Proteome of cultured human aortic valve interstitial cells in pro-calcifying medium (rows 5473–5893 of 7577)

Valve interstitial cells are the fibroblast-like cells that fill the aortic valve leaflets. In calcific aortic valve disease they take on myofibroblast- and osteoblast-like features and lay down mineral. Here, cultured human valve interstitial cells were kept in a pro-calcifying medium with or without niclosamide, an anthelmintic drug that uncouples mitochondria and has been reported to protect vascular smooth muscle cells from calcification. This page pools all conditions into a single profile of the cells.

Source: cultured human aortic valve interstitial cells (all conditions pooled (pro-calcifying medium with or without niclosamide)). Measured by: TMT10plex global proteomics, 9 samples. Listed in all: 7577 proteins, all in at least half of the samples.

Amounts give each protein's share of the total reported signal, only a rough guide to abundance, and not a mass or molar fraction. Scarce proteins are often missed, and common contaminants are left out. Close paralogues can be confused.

• ANKRD27 | 6.1 ppm
• AKTIP | 6.1 ppm
• CRYL1 | 6.1 ppm
• NEDD4L | 6.1 ppm
• MPP7 | 6.1 ppm
• COQ8A | 6.1 ppm
• GFRA1 | 6.1 ppm
• TBC1D22A | 6.1 ppm
• RNF130 | 6.1 ppm
• PGGT1B | 6.1 ppm
• NR2C2 | 6.1 ppm
• PPP1R8 | 6.1 ppm
• IMPDH1 | 6.1 ppm
• TMEM234 | 6.1 ppm
• BAIAP2L1 | 6.1 ppm
• RPE | 6.1 ppm
• ABT1 | 6.1 ppm
• DNAJC14 | 6 ppm
• AP4M1 | 6 ppm
• HIF1AN | 6 ppm
• TSPAN13/TSPAN31 | 6 ppm
• ZSCAN18 | 6 ppm
• FRMD5 | 6 ppm
• DENND1A | 6 ppm
• SPRY4 | 6 ppm
• WDR6 | 6 ppm
• CFAP20 | 6 ppm
• PXDC1 | 6 ppm
• KCT2 | 6 ppm
• ALDH1A2 | 6 ppm
• KMT2D | 6 ppm
• TADA3 | 6 ppm
• IQSEC2 | 6 ppm
• FHIP1B | 6 ppm
• OXNAD1 | 6 ppm
• RGPD5 | 6 ppm
• TAF7 | 6 ppm
• LYRM9 | 6 ppm
• DGKZ | 6 ppm
• TBC1D8 | 6 ppm
• EIF5A2 | 6 ppm
• ZFYVE19 | 6 ppm
• GGA3 | 5.9 ppm
• TSC22D4 | 5.9 ppm
• DDX20 | 5.9 ppm
• CLCN6 | 5.9 ppm
• NRBP2 | 5.9 ppm
• CAMK1 | 5.9 ppm
• GNG2 | 5.9 ppm
• AAR2 | 5.9 ppm
• CHDH | 5.9 ppm
• MBTPS1 | 5.9 ppm
• PSEN1 | 5.9 ppm
• DGCR8 | 5.9 ppm
• PHAX | 5.9 ppm
• TYRO3 | 5.9 ppm
• INPP4A | 5.9 ppm
• SLC25A17 | 5.9 ppm
• CTSF | 5.9 ppm
• SLC25A30 | 5.9 ppm
• LRP6 | 5.9 ppm
• OGFOD2 | 5.9 ppm
• NUDT3 | 5.9 ppm
• ANKMY2 | 5.9 ppm
• CIT | 5.9 ppm
• CGGBP1 | 5.9 ppm
• COL13A1 | 5.9 ppm
• LAMA3 | 5.9 ppm
• IPO11 | 5.9 ppm
• TANK | 5.9 ppm
• RPA2 | 5.8 ppm
• BRI3 | 5.8 ppm
• SLC46A1 | 5.8 ppm
• PHF10 | 5.8 ppm
• GDPD5 | 5.8 ppm
• RPP25L | 5.8 ppm
• MSH3 | 5.8 ppm
• CDR2 | 5.8 ppm
• DLGAP4 | 5.8 ppm
• CRYZL1 | 5.8 ppm
• CHST3 | 5.8 ppm
• CTDNEP1 | 5.8 ppm
• CCM2 | 5.8 ppm
• UBAP1 | 5.8 ppm
• INO80 | 5.8 ppm
• SPAG1 | 5.8 ppm
• PHF1 | 5.8 ppm
• TUBGCP6 | 5.8 ppm
• B3GALT6 | 5.8 ppm
• ZSWIM8 | 5.7 ppm
• UXT | 5.7 ppm
• ATF1 | 5.7 ppm
• LARP6 | 5.7 ppm
• UTP3 | 5.7 ppm
• GFER | 5.7 ppm
• CASP7 | 5.7 ppm
• SCRN3 | 5.7 ppm
• CUL9 | 5.7 ppm
• TBCK | 5.7 ppm
• PTCD1 | 5.7 ppm
• OSGEP | 5.7 ppm
• CHD8 | 5.7 ppm
• MARK3 | 5.7 ppm
• CHCHD1 | 5.7 ppm
• EP300 | 5.7 ppm
• ACTR8 | 5.7 ppm
• COMMD6 | 5.7 ppm
• TIMM8B | 5.7 ppm
• ADRA2A | 5.7 ppm
• EMC6 | 5.7 ppm
• ARFRP1 | 5.6 ppm
• CREB3L1 | 5.6 ppm
• TRUB2 | 5.6 ppm
• RMND5A | 5.6 ppm
• RPP25 | 5.6 ppm
• TMEM68 | 5.6 ppm
• KLHL9/KLHL13 | 5.6 ppm
• APOL3 | 5.6 ppm
• LSM14B | 5.6 ppm
• TENT4B | 5.6 ppm
• CBX1 | 5.6 ppm
• SLC25A16 | 5.6 ppm
• IFFO1 | 5.6 ppm
• CEP41 | 5.6 ppm
• AHDC1 | 5.6 ppm
• RIT1 | 5.6 ppm
• IBTK | 5.6 ppm
• CHSY1 | 5.6 ppm
• ARHGEF28 | 5.6 ppm
• GCNT1 | 5.6 ppm
• IGFBP3 | 5.6 ppm
• GGA2 | 5.6 ppm
• STAG2 | 5.6 ppm
• PRPSAP1 | 5.6 ppm
• HYAL2 | 5.5 ppm
• CDK5RAP1 | 5.5 ppm
• ARPP19 | 5.5 ppm
• PFDN5 | 5.5 ppm
• STXBP2 | 5.5 ppm
• RLIM | 5.5 ppm
• PRR12 | 5.5 ppm
• SLC19A1 | 5.5 ppm
• TMEM177 | 5.5 ppm
• EFCAB14 | 5.5 ppm
• RAB9B | 5.5 ppm
• FURIN | 5.5 ppm
• DCAF5 | 5.5 ppm
• ANLN | 5.5 ppm
• TFPI2 | 5.5 ppm
• SLC2A6 | 5.5 ppm
• DAP | 5.5 ppm
• PROCR | 5.5 ppm
• FUT11 | 5.5 ppm
• TRAF3IP1 | 5.5 ppm
• ZCCHC9 | 5.5 ppm
• COX11 | 5.5 ppm
• SGCD | 5.5 ppm
• STIM2 | 5.4 ppm
• SNX14 | 5.4 ppm
• PPP3CB | 5.4 ppm
• MLX | 5.4 ppm
• PPP3CC | 5.4 ppm
• TAB1 | 5.4 ppm
• EMC9 | 5.4 ppm
• ITPKB | 5.4 ppm
• COA1 | 5.4 ppm
• TRIT1 | 5.4 ppm
• P4HTM | 5.4 ppm
• STARD9 | 5.4 ppm
• ZBTB47 | 5.4 ppm
• DYNC1I1 | 5.4 ppm
• PIBF1 | 5.4 ppm
• CDK8/CDK19 | 5.4 ppm
• TAF2 | 5.4 ppm
• ELP4 | 5.4 ppm
• ABCC5 | 5.4 ppm
• NAA30 | 5.4 ppm
• MBD3 | 5.4 ppm
• USP46 | 5.4 ppm
• SERPINB9 | 5.3 ppm
• PPIL2 | 5.3 ppm
• ADCK1 | 5.3 ppm
• OTUD6B | 5.3 ppm
• PHF21A | 5.3 ppm
• ARL14EP | 5.3 ppm
• ASDURF | 5.3 ppm
• WDR5 | 5.3 ppm
• GLT8D2 | 5.3 ppm
• PSTPIP2 | 5.3 ppm
• SNX11 | 5.3 ppm
• IFT56 | 5.3 ppm
• UHRF2 | 5.3 ppm
• DUS2 | 5.3 ppm
• PHKA2 | 5.3 ppm
• USP30 | 5.3 ppm
• FBXO11 | 5.3 ppm
• NIN | 5.3 ppm
• ZEB1 | 5.3 ppm
• GCAT | 5.3 ppm
• ERGIC2 | 5.3 ppm
• RNASET2 | 5.3 ppm
• TPMT | 5.3 ppm
• GALNT16 | 5.3 ppm
• TRIM24 | 5.3 ppm
• TAF6L | 5.2 ppm
• SELENOO | 5.2 ppm
• RNF5 | 5.2 ppm
• ARID4B | 5.2 ppm
• UCKL1 | 5.2 ppm
• FBXW8 | 5.2 ppm
• FBN2 | 5.2 ppm
• PLEKHG2 | 5.2 ppm
• TMT1B | 5.2 ppm
• ALKBH5 | 5.2 ppm
• PPP1R12B | 5.2 ppm
• RNF7 | 5.2 ppm
• BICD1 | 5.2 ppm
• TTC9C | 5.2 ppm
• DYRK1A | 5.2 ppm
• SERPINI1 | 5.2 ppm
• UNK | 5.2 ppm
• BDH1 | 5.2 ppm
• MED4 | 5.2 ppm
• SPIRE1 | 5.2 ppm
• PANK4 | 5.2 ppm
• TXNDC11 | 5.2 ppm
• SLC25A44 | 5.2 ppm
• CD40 | 5.2 ppm
• TMEM38B | 5.2 ppm
• PAK1 | 5.1 ppm
• RAB22A | 5.1 ppm
• ERF | 5.1 ppm
• KEAP1 | 5.1 ppm
• PCLO | 5.1 ppm
• POMGNT1 | 5.1 ppm
• PTPRG | 5.1 ppm
• COX17 | 5.1 ppm
• DERPC | 5.1 ppm
• GEMIN2 | 5.1 ppm
• FBXL2 | 5.1 ppm
• PLD2 | 5.1 ppm
• CEP44 | 5.1 ppm
• JPT1 | 5.1 ppm
• CHD2 | 5.1 ppm
• LY75 | 5.1 ppm
• TAX1BP3 | 5.1 ppm
• LGR4 | 5.1 ppm
• EXOSC9 | 5 ppm
• WDR47 | 5 ppm
• CHST12 | 5 ppm
• MRPS24 | 5 ppm
• TMEM127 | 5 ppm
• SNAP47 | 5 ppm
• ADIPOR1 | 5 ppm
• PLCB1 | 5 ppm
• UBL7 | 5 ppm
• PIK3R1 | 5 ppm
• CHORDC1 | 5 ppm
• KIF7 | 5 ppm
• CALB2 | 5 ppm
• SIPA1 | 5 ppm
• MGST2 | 5 ppm
• RBM33 | 5 ppm
• TMEM65 | 5 ppm
• PLEK2 | 5 ppm
• RNLS | 5 ppm
• SMYD3 | 5 ppm
• PHLDA3 | 5 ppm
• MT-ND4 | 5 ppm
• VPS37B | 5 ppm
• HGH1 | 5 ppm
• LIX1L | 5 ppm
• UGCG | 4.9 ppm
• SECISBP2L | 4.9 ppm
• LRCH1 | 4.9 ppm
• MCL1 | 4.9 ppm
• SCAI | 4.9 ppm
• KDM6A | 4.9 ppm
• SAMD4A | 4.9 ppm
• PRR14 | 4.9 ppm
• RALGAPA2 | 4.9 ppm
• FBH1 | 4.9 ppm
• SH3BP5 | 4.9 ppm
• ZYG11B | 4.9 ppm
• TRAPPC13 | 4.9 ppm
• CXorf38 | 4.9 ppm
• CLTCL1 | 4.9 ppm
• SMARCAD1 | 4.9 ppm
• QTRT2 | 4.9 ppm
• PRPF38A | 4.9 ppm
• CRTC3 | 4.9 ppm
• ENOX1 | 4.9 ppm
• SDC3 | 4.9 ppm
• INPP1 | 4.9 ppm
• DGKH | 4.9 ppm
• TSPYL4 | 4.9 ppm
• MSL1 | 4.9 ppm
• SLC26A6 | 4.9 ppm
• MB21D2 | 4.9 ppm
• SDC4 | 4.8 ppm
• POSTN | 4.8 ppm
• TRIM13 | 4.8 ppm
• MAPT | 4.8 ppm
• MXRA5 | 4.8 ppm
• ARB2A | 4.8 ppm
• KIFAP3 | 4.8 ppm
• NFKBIB | 4.8 ppm
• SUZ12 | 4.8 ppm
• LPCAT4 | 4.8 ppm
• SLITRK4 | 4.8 ppm
• RIN1 | 4.8 ppm
• TPD52L1 | 4.8 ppm
• CCNDBP1 | 4.8 ppm
• SELENOK | 4.8 ppm
• PHAF1 | 4.8 ppm
• AKT3 | 4.8 ppm
• FGL2 | 4.8 ppm
• ECSIT | 4.8 ppm
• CNRIP1 | 4.8 ppm
• RXRB | 4.8 ppm
• VSIG10 | 4.8 ppm
• STEAP1 | 4.8 ppm
• CARD10 | 4.8 ppm
• DPP8 | 4.8 ppm
• ARIH2 | 4.8 ppm
• NSMAF | 4.8 ppm
• GALT | 4.8 ppm
• ABCG2 | 4.8 ppm
• PRKAB2 | 4.8 ppm
• GPHN | 4.8 ppm
• FOSL1 | 4.8 ppm
• BAG1 | 4.8 ppm
• CLN3 | 4.8 ppm
• TNRC6A | 4.7 ppm
• CACTIN | 4.7 ppm
• FGFR1OP2 | 4.7 ppm
• NTMT1 | 4.7 ppm
• CPSF4 | 4.7 ppm
• STK16 | 4.7 ppm
• TRMT61B | 4.7 ppm
• DNAJC17 | 4.7 ppm
• COP1/CFAP157 | 4.7 ppm
• USP20 | 4.7 ppm
• HCFC2 | 4.7 ppm
• SMARCD3 | 4.7 ppm
• COL5A3 | 4.7 ppm
• NFATC4 | 4.7 ppm
• ARRDC1 | 4.7 ppm
• SETD2 | 4.7 ppm
• MIEN1 | 4.7 ppm
• COX18 | 4.7 ppm
• SMPD2 | 4.7 ppm
• GABPB1 | 4.7 ppm
• RIPK2 | 4.7 ppm
• ASCC1 | 4.7 ppm
• C2CD2 | 4.7 ppm
• NELFCD | 4.7 ppm
• CHD1L | 4.7 ppm
• CWF19L2 | 4.7 ppm
• TMEM160 | 4.6 ppm
• SPAG7 | 4.6 ppm
• GATA6 | 4.6 ppm
• BIRC2 | 4.6 ppm
• C1QTNF1 | 4.6 ppm
• RFX1 | 4.6 ppm
• SLC5A3 | 4.6 ppm
• PDIA2 | 4.6 ppm
• MAPKAP1 | 4.6 ppm
• AMOTL2 | 4.6 ppm
• RSRC1 | 4.6 ppm
• ZNHIT6 | 4.6 ppm
• TOMM40L | 4.6 ppm
• YBEY | 4.6 ppm
• DHX32 | 4.6 ppm
• CC2D2A | 4.6 ppm
• WDR89 | 4.6 ppm
• MGAT5 | 4.6 ppm
• QRICH1 | 4.6 ppm
• ACP6 | 4.6 ppm
• PLXNA4 | 4.6 ppm
• VWA5A | 4.6 ppm
• SNCG | 4.6 ppm
• EMB | 4.6 ppm
• CIC | 4.6 ppm
• SSPN | 4.6 ppm
• OSBPL2 | 4.5 ppm
• TANGO2 | 4.5 ppm
• ANK1 | 4.5 ppm
• COMMD10 | 4.5 ppm
• MAZ | 4.5 ppm
• CRLF3 | 4.5 ppm
• FMN2 | 4.5 ppm
• ZFP36L2 | 4.5 ppm
• CERS6 | 4.5 ppm
• NDUFAF5 | 4.5 ppm
• HSF1 | 4.5 ppm
• HDDC3 | 4.5 ppm
• TOP3A | 4.5 ppm
• MAGED4 | 4.5 ppm
• CDC42EP2 | 4.5 ppm
• CMC4 | 4.5 ppm
• DDX39A | 4.5 ppm
• AGTRAP | 4.5 ppm
• COQ6 | 4.5 ppm
• COL21A1 | 4.5 ppm
• MCRS1 | 4.5 ppm
• NELFE | 4.5 ppm
• PRCC | 4.5 ppm
• UBXN7 | 4.5 ppm
• SEPTIN6 | 4.5 ppm
• SCLY | 4.5 ppm
• NOL12 | 4.5 ppm
• SIRT1 | 4.4 ppm
• LPGAT1 | 4.4 ppm
• MAX | 4.4 ppm
• METTL1 | 4.4 ppm
• ORC2 | 4.4 ppm
• NUP42 | 4.4 ppm
• GNE | 4.4 ppm
• PAFAH2 | 4.4 ppm
• RNGTT | 4.4 ppm